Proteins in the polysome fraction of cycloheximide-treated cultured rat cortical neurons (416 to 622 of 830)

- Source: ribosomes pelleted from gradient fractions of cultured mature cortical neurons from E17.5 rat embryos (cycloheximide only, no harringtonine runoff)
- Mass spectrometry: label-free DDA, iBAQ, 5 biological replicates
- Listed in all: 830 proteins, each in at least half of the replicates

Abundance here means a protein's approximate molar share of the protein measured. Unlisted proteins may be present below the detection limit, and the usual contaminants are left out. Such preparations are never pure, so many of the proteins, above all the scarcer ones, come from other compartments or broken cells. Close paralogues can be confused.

- PSMD8 26S proteasome non-ATPase regulatory subunit 8 [P48556]  41 ppm
- NDUFV1 NADH dehydrogenase [ubiquinone] flavoprotein 1, mitochondrial [P49821]  41 ppm, annotated in: mitochondrion
- SEC61A2 Protein transport protein Sec61 subunit alpha isoform 2 [Q9H9S3]  40 ppm, annotated in: endoplasmic reticulum
- TPP2 Tripeptidyl-peptidase 2 [P29144]  40 ppm, annotated in: cytoplasm and nucleus
- PDHB Pyruvate dehydrogenase E1 component subunit beta, mitochondrial [P11177]  39 ppm, seen in 4 of 5, annotated in: mitochondrion
- SYP Synaptophysin [P08247]  39 ppm, seen in 3 of 5, annotated in: cytoplasmic vesicle and secretory vesicle
- ARHGDIA Rho GDP-dissociation inhibitor 1 [P52565]  39 ppm, seen in 4 of 5, annotated in: cytoplasm
- SNRNP200 U5 small nuclear ribonucleoprotein 200 kDa helicase [O75643]  38 ppm, annotated in: nucleus
- MRPL48 Large ribosomal subunit protein mL48 [Q96GC5]  38 ppm, seen in 3 of 5, annotated in: mitochondrion
- PPP1CC Serine/threonine-protein phosphatase PP1-gamma catalytic subunit [P36873]  38 ppm, seen in 3 of 5, annotated in: cytoplasm and nucleus
- TUBA4A Tubulin alpha-4A chain [P68366]  38 ppm, annotated in: cytoplasm and cytoskeleton
- PCBP1 Poly(rC)-binding protein 1 [Q15365]  38 ppm, seen in 4 of 5, annotated in: nucleus and cytoplasm
- TKT Transketolase [P29401]  37 ppm
- PPIB Peptidyl-prolyl cis-trans isomerase B [P23284]  37 ppm, seen in 4 of 5, annotated in: virion and endoplasmic reticulum
- ATP6V1H V-type proton ATPase subunit H [Q9UI12]  37 ppm, seen in 4 of 5, annotated in: cytoplasmic vesicle and clathrin-coated vesicle membrane
- TMED2 Transmembrane emp24 domain-containing protein 2 [Q15363]  37 ppm, seen in 3 of 5, annotated in: cytoplasmic vesicle membrane and cytoplasmic vesicle
- PNN Pinin [Q9H307]  37 ppm, annotated in: nucleus and cell junction
- NSG1 Neuronal vesicle trafficking-associated protein 1 [P42857]  37 ppm, seen in 3 of 5, annotated in: membrane and Golgi
- CXADR Coxsackievirus and adenovirus receptor [P78310]  36 ppm, annotated in: cell membrane and basolateral cell membrane
- U2AF1/U2AF1L4 Splicing factor U2AF 35 kDa subunit [Q01081]  36 ppm, seen in 4 of 5, annotated in: nucleus
- CTTN Src substrate cortactin [Q14247]  36 ppm, annotated in: cytoplasm and cytoskeleton
- PSMD13 26S proteasome non-ATPase regulatory subunit 13 [Q9UNM6]  36 ppm
- ZFR Zinc finger RNA-binding protein [Q96KR1]  35 ppm, seen in 4 of 5, annotated in: nucleus and cytoplasm
- MARS1 Methionine--tRNA ligase, cytoplasmic [P56192]  35 ppm, annotated in: cytoplasm and cytosol
- FAM120A Constitutive coactivator of PPAR-gamma-like protein 1 [Q9NZB2]  35 ppm, seen in 4 of 5, annotated in: cytoplasm and cell membrane
- STOM Stomatin [P27105]  34 ppm, annotated in: cell membrane and cytoplasm
- NOP58 Nucleolar protein 58 [Q9Y2X3]  34 ppm, annotated in: nucleus and nucleolus
- ACIN1 Apoptotic chromatin condensation inducer in the nucleus [Q9UKV3]  34 ppm, annotated in: nucleus and nucleoplasm
- PHGDH D-3-phosphoglycerate dehydrogenase [O43175]  34 ppm, seen in 4 of 5
- PSMD7 26S proteasome non-ATPase regulatory subunit 7 [P51665]  33 ppm, seen in 4 of 5
- AP2A1 AP-2 complex subunit alpha-1 [O95782]  33 ppm, seen in 4 of 5, annotated in: cell membrane and membrane
- MYH14 Myosin-14 [Q7Z406]  33 ppm, seen in 3 of 5
- LAMTOR1 Ragulator complex protein LAMTOR1 [Q6IAA8]  33 ppm, seen in 3 of 5, annotated in: lysosome and late endosome membrane
- SF3B4 Splicing factor 3B subunit 4 [Q15427]  33 ppm, seen in 3 of 5, annotated in: nucleus
- PEA15 Astrocytic phosphoprotein PEA-15 [Q15121]  33 ppm, seen in 3 of 5, annotated in: cytoplasm
- DLST Dihydrolipoyllysine-residue succinyltransferase component of 2-oxoglutarate dehydrogenase complex, mitochondrial [P36957]  33 ppm, seen in 3 of 5, annotated in: mitochondrion and nucleus
- ITM2B Integral membrane protein 2B [Q9Y287]  33 ppm, seen in 3 of 5, annotated in: Golgi and cell membrane
- HNRNPAB Heterogeneous nuclear ribonucleoprotein A/B [Q99729]  31 ppm, seen in 4 of 5, annotated in: nucleus and cytoplasm
- PLD3 5'-3' exonuclease PLD3 [Q8IV08]  31 ppm, annotated in: endoplasmic reticulum and lysosome
- NDUFV2 NADH dehydrogenase [ubiquinone] flavoprotein 2, mitochondrial [P19404]  31 ppm, seen in 4 of 5, annotated in: mitochondrion
- SYN1 Synapsin-1 [P17600]  31 ppm, seen in 4 of 5, annotated in: synapse and Golgi
- OLA1 Obg-like ATPase 1 [Q9NTK5]  31 ppm, annotated in: cytoplasm and nucleus
- CAMK2D calcium/calmodulin-dependent protein kinase [E9PBG7]  31 ppm, seen in 4 of 5
- CHMP3 Charged multivesicular body protein 3 [Q9Y3E7]  31 ppm, seen in 3 of 5, annotated in: cytoplasm and cytosol
- ATP6V1D V-type proton ATPase subunit D [Q9Y5K8]  30 ppm, seen in 3 of 5, annotated in: membrane and cytoplasmic vesicle
- TOP1 DNA topoisomerase 1 [P11387]  30 ppm, annotated in: nucleus and nucleolus
- MSI2 RNA-binding protein Musashi homolog 2 [Q96DH6]  30 ppm, seen in 3 of 5, annotated in: cytoplasm
- TUBA1B Tubulin alpha-1B chain [P68363]  30 ppm, seen in 4 of 5, annotated in: cytoplasm and cytoskeleton
- CAND1 Cullin-associated NEDD8-dissociated protein 1 [Q86VP6]  28 ppm, seen in 4 of 5, annotated in: cytoplasm and nucleus
- EIF2S2 Eukaryotic translation initiation factor 2 subunit 2 [P20042]  28 ppm, seen in 4 of 5, annotated in: cytoplasm and cytosol
- PGK1/PGK2 Phosphoglycerate kinase 1 [P00558]  28 ppm, seen in 4 of 5, annotated in: cytoplasm and cytosol
- RBM25 RNA-binding protein 25 [P49756]  28 ppm, annotated in: nucleus and cytoplasm
- FSCN1 Fascin [Q16658]  28 ppm, seen in 4 of 5, annotated in: cytoplasm and cytosol
- EIF2S3/EIF2S3B Eukaryotic translation initiation factor 2 subunit 3 [P41091]  28 ppm, seen in 4 of 5, annotated in: cytoplasm and cytosol
- MRPS9 Small ribosomal subunit protein uS9m [P82933]  28 ppm, annotated in: mitochondrion
- RAB35 Ras-related protein Rab-35 [Q15286]  28 ppm, seen in 4 of 5, annotated in: cell membrane and membrane
- EIF3E Eukaryotic translation initiation factor 3 subunit E [P60228]  28 ppm, annotated in: cytoplasm and nucleus
- SEPTIN5 Septin-5 [Q99719]  28 ppm, seen in 4 of 5, annotated in: cytoplasm and cytoskeleton
- PRPF8 Pre-mRNA-processing-splicing factor 8 [Q6P2Q9]  28 ppm, annotated in: nucleus
- MRPS35 Small ribosomal subunit protein mS35 [P82673]  28 ppm, annotated in: mitochondrion
- EHD1 EH domain-containing protein 1 [Q9H4M9]  28 ppm, seen in 4 of 5, annotated in: recycling endosome membrane and early endosome membrane
- EIF3D Eukaryotic translation initiation factor 3 subunit D [O15371]  28 ppm, seen in 4 of 5, annotated in: cytoplasm
- MRPS23 Small ribosomal subunit protein mS23 [Q9Y3D9]  28 ppm, seen in 3 of 5, annotated in: mitochondrion
- NOP56 Nucleolar protein 56 [O00567]  27 ppm, seen in 3 of 5, annotated in: nucleus and nucleolus
- VGF Neurosecretory protein VGF [O15240]  27 ppm, annotated in: secreted and cytoplasmic vesicle
- TMOD2 Tropomodulin-2 [Q9NZR1]  27 ppm, seen in 4 of 5, annotated in: cytoplasm and cytoskeleton
- LUC7L3 Luc7-like protein 3 [O95232]  27 ppm, seen in 4 of 5, annotated in: nucleus
- EIF3A Eukaryotic translation initiation factor 3 subunit A [Q14152]  27 ppm, annotated in: cytoplasm
- STRAP Serine-threonine kinase receptor-associated protein [Q9Y3F4]  27 ppm, seen in 4 of 5, annotated in: cytoplasm and nucleus
- KLC1 Kinesin light chain 1 [Q07866]  27 ppm, seen in 4 of 5, annotated in: cell projection and growth cone
- MRPS22 Small ribosomal subunit protein mS22 [P82650]  27 ppm, seen in 4 of 5, annotated in: mitochondrion
- SNRPC U1 small nuclear ribonucleoprotein C [P09234]  27 ppm, seen in 3 of 5, annotated in: nucleus
- SNW1 SNW domain-containing protein 1 [Q13573]  26 ppm, seen in 4 of 5, annotated in: nucleus
- COPA Coatomer subunit alpha [P53621]  26 ppm, annotated in: cytoplasm and Golgi
- RUVBL1 RuvB-like 1 [Q9Y265]  26 ppm, seen in 4 of 5, annotated in: nucleus and nucleoplasm
- HSPA4 Heat shock 70 kDa protein 4 [P34932]  25 ppm, seen in 4 of 5, annotated in: cytoplasm
- DCX Neuronal migration protein doublecortin [O43602]  25 ppm, seen in 3 of 5, annotated in: cytoplasm and cell projection
- ARL8B/ARL8A ADP-ribosylation factor-like protein 8B [Q9NVJ2]  25 ppm, seen in 3 of 5, annotated in: late endosome membrane and lysosome
- SYNCRIP Heterogeneous nuclear ribonucleoprotein Q [O60506]  25 ppm, seen in 3 of 5, annotated in: cytoplasm and microsome
- CLTB Clathrin light chain B [P09497]  25 ppm, seen in 3 of 5, annotated in: cytoplasmic vesicle membrane and membrane
- FASN Fatty acid synthase [P49327]  25 ppm, annotated in: cytoplasm and melanosome
- PPIG Peptidyl-prolyl cis-trans isomerase G [Q13427]  25 ppm, annotated in: nucleus
- SNRNP70 U1 small nuclear ribonucleoprotein 70 kDa [P08621]  25 ppm, seen in 3 of 5, annotated in: nucleus and nucleoplasm
- ALDOA Fructose-bisphosphate aldolase A [P04075]  25 ppm, seen in 4 of 5, annotated in: cytoplasm and myofibril
- PPP2CA/PPP2CB Serine/threonine-protein phosphatase 2A catalytic subunit alpha isoform [P67775]  24 ppm, seen in 3 of 5, annotated in: cytoplasm and nucleus
- ERC2 ERC protein 2 [O15083]  24 ppm, annotated in: cytoplasm and synapse
- PKM Pyruvate kinase PKM [P14618]  24 ppm, seen in 4 of 5, annotated in: cytoplasm and nucleus
- GNAS Guanine nucleotide-binding protein G(s) subunit alpha isoforms XLas [Q5JWF2]  24 ppm, seen in 3 of 5, annotated in: cell membrane and apical cell membrane
- GNAI1 Guanine nucleotide-binding protein G(i) subunit alpha-1 [P63096]  24 ppm, seen in 3 of 5, annotated in: nucleus and cytoplasm
- PDIA3 Protein disulfide-isomerase A3 [P30101]  24 ppm, seen in 4 of 5, annotated in: endoplasmic reticulum and melanosome
- PRPF40A Pre-mRNA-processing factor 40 homolog A [O75400]  24 ppm, seen in 4 of 5, annotated in: nucleus
- PHF5A PHD finger-like domain-containing protein 5A [Q7RTV0]  24 ppm, seen in 3 of 5, annotated in: nucleus
- SERPINH1 Serpin H1 [P50454]  23 ppm, seen in 3 of 5, annotated in: endoplasmic reticulum
- CMPK1 UMP-CMP kinase [P30085]  23 ppm, seen in 3 of 5, annotated in: nucleus and cytoplasm
- GPC4 Glypican-4 [O75487]  23 ppm, seen in 4 of 5, annotated in: cell membrane and secreted
- FBL rRNA 2'-O-methyltransferase fibrillarin [P22087]  23 ppm, seen in 3 of 5, annotated in: nucleus and nucleolus
- ITM2C Integral membrane protein 2C [Q9NQX7]  23 ppm, seen in 4 of 5, annotated in: lysosome and cell membrane
- NACAD NAC-alpha domain-containing protein 1 [O15069]  22 ppm, seen in 4 of 5, annotated in: cytoplasm and nucleus
- PSMB7 Proteasome subunit beta type-7 [Q99436]  22 ppm, seen in 4 of 5, annotated in: cytoplasm and nucleus
- THRAP3 Thyroid hormone receptor-associated protein 3 [Q9Y2W1]  22 ppm, seen in 4 of 5, annotated in: nucleus and nucleoplasm
- MRPL13 Large ribosomal subunit protein uL13m [Q9BYD1]  22 ppm, seen in 3 of 5, annotated in: mitochondrion
- NCDN Neurochondrin [Q9UBB6]  22 ppm, seen in 4 of 5, annotated in: cytoplasm and cytosol
- ATP2A2 Sarcoplasmic/endoplasmic reticulum calcium ATPase 2 [P16615]  22 ppm, seen in 4 of 5, annotated in: endoplasmic reticulum and sarcoplasmic reticulum membrane
- ACTR1A Alpha-centractin [P61163]  22 ppm, seen in 3 of 5, annotated in: cytoplasm and cytoskeleton
- AP2S1 AP-2 complex subunit sigma [P53680]  21 ppm, seen in 3 of 5, annotated in: cell membrane and membrane
- AGO2 Protein argonaute-2 [Q9UKV8]  21 ppm, seen in 4 of 5, annotated in: cytoplasm and p-body
- VPS35 Vacuolar protein sorting-associated protein 35 [Q96QK1]  21 ppm, seen in 4 of 5, annotated in: cytoplasm and membrane
- DNAJA2 DnaJ homolog subfamily A member 2 [O60884]  21 ppm, seen in 3 of 5, annotated in: membrane
- NDUFAB1 Acyl carrier protein, mitochondrial [O14561]  21 ppm, seen in 3 of 5, annotated in: mitochondrion
- LSM8 U6 snRNA-associated Sm-like protein LSm8 [O95777]  21 ppm, seen in 3 of 5, annotated in: nucleus
- NOVA2 RNA-binding protein Nova-2 [Q9UNW9]  21 ppm, seen in 4 of 5, annotated in: nucleus
- NAPB Beta-soluble NSF attachment protein [Q9H115]  21 ppm, seen in 3 of 5, annotated in: membrane
- STMN2 Stathmin-2 [Q93045]  20 ppm, seen in 3 of 5, annotated in: cytoplasm and perinuclear region
- EIF6 Eukaryotic translation initiation factor 6 [P56537]  20 ppm, seen in 4 of 5, annotated in: cytoplasm and nucleus
- RHOB Rho-related GTP-binding protein RhoB [P62745]  20 ppm, seen in 3 of 5, annotated in: late endosome membrane and cell membrane
- DCTN1 Dynactin subunit 1 [Q14203]  20 ppm, seen in 4 of 5, annotated in: cytoplasm and cytoskeleton
- EIF3I Eukaryotic translation initiation factor 3 subunit I [Q13347]  20 ppm, seen in 4 of 5, annotated in: cytoplasm
- SLC25A1 Tricarboxylate transport protein, mitochondrial [P53007]  20 ppm, seen in 4 of 5, annotated in: mitochondrion
- PDHA1 Pyruvate dehydrogenase E1 component subunit alpha, somatic form, mitochondrial [P08559]  20 ppm, seen in 4 of 5, annotated in: mitochondrion
- MAP2 Microtubule-associated protein 2 [P11137]  20 ppm, seen in 4 of 5, annotated in: cytoplasm and cytoskeleton
- SND1 Staphylococcal nuclease domain-containing protein 1 [Q7KZF4]  20 ppm, annotated in: cytoplasm and nucleus
- MRPL47 Large ribosomal subunit protein uL29m [Q9HD33]  19 ppm, seen in 3 of 5, annotated in: mitochondrion
- LARP4B La-related protein 4B [Q92615]  19 ppm, seen in 3 of 5, annotated in: cytoplasm and cytosol
- TOP2B DNA topoisomerase 2-beta [Q02880]  19 ppm, seen in 3 of 5, annotated in: nucleus and nucleolus
- SLC25A12 Electrogenic aspartate/glutamate antiporter SLC25A12, mitochondrial [O75746]  19 ppm, seen in 3 of 5, annotated in: mitochondrion
- RPN2 Dolichyl-diphosphooligosaccharide--protein glycosyltransferase subunit 2 [P04844]  19 ppm, seen in 3 of 5, annotated in: endoplasmic reticulum
- CAP1 Adenylyl cyclase-associated protein 1 [Q01518]  19 ppm, seen in 4 of 5, annotated in: cell membrane
- PTBP2 Polypyrimidine tract-binding protein 2 [Q9UKA9]  19 ppm, seen in 3 of 5, annotated in: nucleus
- OPCML Opioid-binding protein/cell adhesion molecule [Q14982]  19 ppm, seen in 4 of 5, annotated in: cell membrane
- MECP2 Methyl-CpG-binding protein 2 [P51608]  19 ppm, seen in 3 of 5, annotated in: nucleus
- IK Protein Red [Q13123]  19 ppm, seen in 4 of 5, annotated in: nucleus and nucleoplasm
- SKP1 S-phase kinase-associated protein 1 [P63208]  18 ppm, seen in 3 of 5
- MRPL22 Large ribosomal subunit protein uL22m [Q9NWU5]  18 ppm, seen in 3 of 5, annotated in: mitochondrion
- ATP1A1 Sodium/potassium-transporting ATPase subunit alpha-1 [P05023]  18 ppm, seen in 4 of 5, annotated in: cell membrane and basolateral cell membrane
- CORO2B Coronin-2B [Q9UQ03]  18 ppm, seen in 4 of 5, annotated in: cytoplasm and cytoskeleton
- RTN3 Reticulon-3 [O95197]  18 ppm, seen in 3 of 5, annotated in: endoplasmic reticulum and Golgi
- AP2A2 AP-2 complex subunit alpha-2 [O94973]  18 ppm, seen in 4 of 5, annotated in: cell membrane and membrane
- HDAC2 Histone deacetylase 2 [Q92769]  18 ppm, annotated in: nucleus and cytoplasm
- TPI1 Triosephosphate isomerase [P60174]  18 ppm, seen in 3 of 5, annotated in: cytoplasm
- AMPD3 AMP deaminase 3 [Q01432]  18 ppm, seen in 4 of 5
- PRDX1 Peroxiredoxin-1 [Q06830]  17 ppm, seen in 3 of 5, annotated in: cytoplasm and melanosome
- OTUB1 Ubiquitin thioesterase OTUB1 [Q96FW1]  17 ppm, seen in 4 of 5, annotated in: cytoplasm
- KIF2A Kinesin-like protein KIF2A [O00139]  17 ppm, seen in 4 of 5, annotated in: cytoplasm and cytoskeleton
- NNT NAD(P) transhydrogenase, mitochondrial [Q13423]  17 ppm, seen in 4 of 5, annotated in: mitochondrion
- MRPS10 Small ribosomal subunit protein uS10m [P82664]  17 ppm, seen in 4 of 5, annotated in: mitochondrion
- CAV1 Caveolin-1 [Q03135]  17 ppm, seen in 3 of 5, annotated in: Golgi and cell membrane
- QARS1 Glutamine--tRNA ligase [P47897]  17 ppm, seen in 4 of 5, annotated in: cytoplasm and cytosol
- EIF3B Eukaryotic translation initiation factor 3 subunit B [P55884]  16 ppm, seen in 4 of 5, annotated in: cytoplasm and stress granule
- CAMK2G Calcium/calmodulin-dependent protein kinase type II subunit gamma [Q13555]  16 ppm, seen in 4 of 5, annotated in: sarcoplasmic reticulum membrane
- SEPTIN3 Neuronal-specific septin-3 [Q9UH03]  16 ppm, seen in 3 of 5, annotated in: cytoplasm and cytoskeleton
- RTN4 Reticulon-4 [Q9NQC3]  16 ppm, annotated in: endoplasmic reticulum and cell membrane
- DBT Lipoamide acyltransferase component of branched-chain alpha-keto acid dehydrogenase complex, mitochondrial [P11182]  16 ppm, seen in 4 of 5, annotated in: mitochondrion
- IDH1 Isocitrate dehydrogenase [NADP] cytoplasmic [O75874]  16 ppm, seen in 4 of 5, annotated in: cytoplasm and cytosol
- SURF4 Surfeit locus protein 4 [O15260]  16 ppm, seen in 3 of 5, annotated in: endoplasmic reticulum and Golgi
- PTBP1 Polypyrimidine tract-binding protein 1 [P26599]  16 ppm, seen in 3 of 5, annotated in: nucleus
- EIF3L Eukaryotic translation initiation factor 3 subunit L [Q9Y262]  16 ppm, seen in 3 of 5, annotated in: cytoplasm
- CELF6/CELF4/CELF3/… CUGBP Elav-like family member 6 [Q96J87]  16 ppm, seen in 3 of 5, annotated in: nucleus and cytoplasm
- SNRNP40 U5 small nuclear ribonucleoprotein 40 kDa protein [Q96DI7]  16 ppm, seen in 3 of 5, annotated in: nucleus
- EIF3M Eukaryotic translation initiation factor 3 subunit M [Q7L2H7]  16 ppm, seen in 3 of 5, annotated in: cytoplasm
- TMX4 Thioredoxin-related transmembrane protein 4 [Q9H1E5]  16 ppm, seen in 4 of 5, annotated in: nucleus and endoplasmic reticulum
- ANK2 Ankyrin-2 [Q01484]  16 ppm, annotated in: cytoplasm and cytoskeleton
- CYRIA CYFIP-related Rac1 interactor A [Q9H0Q0]  16 ppm, seen in 3 of 5, annotated in: membrane
- STAU1 Double-stranded RNA-binding protein Staufen homolog 1 [O95793]  15 ppm, seen in 3 of 5, annotated in: cytoplasm and rough endoplasmic reticulum
- ACTR3B Actin-related protein 3B [Q9P1U1]  15 ppm, seen in 3 of 5, annotated in: cytoplasm and cytoskeleton
- FTH1 Ferritin heavy chain [P02794]  15 ppm, seen in 3 of 5, annotated in: cytoplasm and lysosome
- SAMM50 Sorting and assembly machinery component 50 homolog [Q9Y512]  15 ppm, seen in 3 of 5, annotated in: mitochondrion and cytoplasm
- SEPTIN9 Septin-9 [Q9UHD8]  15 ppm, seen in 3 of 5, annotated in: cytoplasm and cytoskeleton
- MINK1/MAP4K4/TNIK Misshapen-like kinase 1 [Q8N4C8]  15 ppm, seen in 4 of 5, annotated in: cytoplasm and postsynaptic density
- NDUFS2 NADH dehydrogenase [ubiquinone] iron-sulfur protein 2, mitochondrial [O75306]  15 ppm, seen in 4 of 5, annotated in: mitochondrion
- FUS/TAF15 RNA-binding protein FUS [P35637]  15 ppm, seen in 3 of 5, annotated in: nucleus
- GPC1 Glypican-1 [P35052]  15 ppm, seen in 4 of 5, annotated in: cell membrane and endosome
- ACLY ATP-citrate synthase [P53396]  15 ppm, annotated in: cytoplasm and cytosol
- AIMP2 Aminoacyl tRNA synthase complex-interacting multifunctional protein 2 [Q13155]  15 ppm, seen in 3 of 5, annotated in: cytoplasm and cytosol
- SFPQ Splicing factor, proline- and glutamine-rich [P23246]  15 ppm, seen in 4 of 5, annotated in: nucleus and cytoplasm
- ARGLU1 Arginine and glutamate-rich protein 1 [Q9NWB6]  15 ppm, seen in 3 of 5, annotated in: nucleus and chromosome
- HSP90B1 Endoplasmin [P14625]  15 ppm, seen in 4 of 5, annotated in: endoplasmic reticulum and sarcoplasmic reticulum lumen
- HNRNPA1/HNRNPA1L2 Heterogeneous nuclear ribonucleoprotein A1 [P09651]  15 ppm, seen in 3 of 5, annotated in: nucleus and cytoplasm
- HSPA9 Stress-70 protein, mitochondrial [P38646]  15 ppm, seen in 3 of 5, annotated in: mitochondrion and nucleus
- LSAMP Limbic system-associated membrane protein [Q13449]  15 ppm, seen in 3 of 5, annotated in: cell membrane
- FBLL1 RNA 2'-O-methyltransferase FBLL1 [A6NHQ2]  15 ppm, seen in 3 of 5, annotated in: nucleus and nucleolus
- HADHB Trifunctional enzyme subunit beta, mitochondrial [P55084]  14 ppm, seen in 3 of 5, annotated in: mitochondrion and endoplasmic reticulum
- DNAJA1 DnaJ homolog subfamily A member 1 [P31689]  14 ppm, seen in 4 of 5, annotated in: membrane and cytoplasm
- AP3B2 AP-3 complex subunit beta-2 [Q13367]  14 ppm, seen in 4 of 5, annotated in: cytoplasmic vesicle and clathrin-coated vesicle membrane
- EEF1A2 Elongation factor 1-alpha 2 [Q05639]  14 ppm, seen in 3 of 5, annotated in: endoplasmic reticulum
- NAP1L1 Nucleosome assembly protein 1-like 1 [F8VV59]  14 ppm, seen in 3 of 5
- ELOB Elongin-B [Q15370]  14 ppm, seen in 3 of 5, annotated in: nucleus
- ATP2B2 Plasma membrane calcium-transporting ATPase 2 [Q01814]  14 ppm, seen in 4 of 5, annotated in: cell membrane and synapse
- TRA2A Transformer-2 protein homolog alpha [Q13595]  14 ppm, seen in 3 of 5, annotated in: nucleus
- PLPP3 Phospholipid phosphatase 3 [O14495]  14 ppm, seen in 3 of 5, annotated in: cell membrane and basolateral cell membrane
- AMPH Amphiphysin [P49418]  14 ppm, seen in 4 of 5, annotated in: cytoplasmic vesicle and secretory vesicle
- PUF60 Poly(U)-binding-splicing factor PUF60 [Q9UHX1]  14 ppm, seen in 3 of 5, annotated in: nucleus
- ACO2 Aconitate hydratase, mitochondrial [Q99798]  14 ppm, seen in 3 of 5, annotated in: mitochondrion
- PAFAH1B1 Platelet-activating factor acetylhydrolase IB subunit beta [P43034]  13 ppm, seen in 3 of 5, annotated in: cytoplasm and cytoskeleton
- EIF3K Eukaryotic translation initiation factor 3 subunit K [Q9UBQ5]  13 ppm, seen in 3 of 5, annotated in: nucleus and cytoplasm
- VPS52 Vacuolar protein sorting-associated protein 52 homolog [Q8N1B4]  13 ppm, annotated in: Golgi and endosome membrane
- COPB2 Coatomer subunit beta' [P35606]  13 ppm, seen in 3 of 5, annotated in: cytoplasm and cytosol
- NDUFA13 NADH dehydrogenase [ubiquinone] 1 alpha subcomplex subunit 13 [Q9P0J0]  13 ppm, seen in 3 of 5, annotated in: mitochondrion and nucleus
- PRKAR2A cAMP-dependent protein kinase type II-alpha regulatory subunit [P13861]  13 ppm, seen in 3 of 5, annotated in: cytoplasm and cell membrane
- ATP1A2 Sodium/potassium-transporting ATPase subunit alpha-2 [P50993]  13 ppm, seen in 4 of 5, annotated in: membrane and cell membrane
- EIF3H Eukaryotic translation initiation factor 3 subunit H [O15372]  13 ppm, seen in 3 of 5, annotated in: cytoplasm
- PTPRS Receptor-type tyrosine-protein phosphatase S [Q13332]  13 ppm, seen in 3 of 5, annotated in: cell membrane and cell projection
- SLC25A3 Solute carrier family 25 member 3 [Q00325]  13 ppm, seen in 3 of 5, annotated in: mitochondrion
- ENO2 Gamma-enolase [P09104]  13 ppm, seen in 3 of 5, annotated in: cytoplasm and cell membrane
- MRPL15 Large ribosomal subunit protein uL15m [Q9P015]  12 ppm, seen in 3 of 5, annotated in: mitochondrion
- ERLIN1 Erlin-1 [O75477]  12 ppm, seen in 4 of 5, annotated in: endoplasmic reticulum
- MDH1 Malate dehydrogenase, cytoplasmic [P40925]  12 ppm, seen in 3 of 5, annotated in: cytoplasm and cytosol
- EIF2S1 Eukaryotic translation initiation factor 2 subunit 1 [P05198]  12 ppm, seen in 3 of 5, annotated in: cytoplasm and stress granule